Phosphocarrier protein HPr (ptsH), Bacillus subtilis

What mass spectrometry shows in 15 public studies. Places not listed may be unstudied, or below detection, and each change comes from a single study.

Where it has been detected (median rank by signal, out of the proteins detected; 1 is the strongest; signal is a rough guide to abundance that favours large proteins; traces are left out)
• cultured cells	no. 84 of 1600 (9 studies, middle half 66 to 250)
• spores and germinating cells	no. 93 of 1500 (1 study)
• pellicle biofilm	no. 210 of 2500 (1 study)
• spores	no. 180 of 1500 (2 studies, 59 to 300)

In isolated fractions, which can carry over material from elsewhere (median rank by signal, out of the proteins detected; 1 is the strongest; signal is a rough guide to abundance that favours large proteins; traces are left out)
• cultured cells, cytosol	no. 78 of 930 (2 studies, 75 to 81)

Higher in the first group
• cytosolic proteins of Bacillus subtilis 168 trp+ grown in Belitsky minimal medium; 1 mM diamide for 1 h vs untreated control: 1.9× (n=3)
• Bacillus subtilis PY79 cells with stop codons in rsbRA and rsbS and deletion of other stressosome components; 3% ethanol (60 min) vs untreated, in rsbRA/rsbS stop-codon strain: 2.9× (n=3)
• Bacillus subtilis PY79 cells with clean deletion of rsbRA-rsbS and all other stressosome components vs Bacillus subtilis PY79 wild-type cells; stressosome component deletion vs wild type, untreated: 1.5× (n=3)
• Bacillus subtilis cultures grown in LB medium at 37 °C; ymcA deletion vs wild type, 60 min after shift to 54 °C: 3.7× (n=3)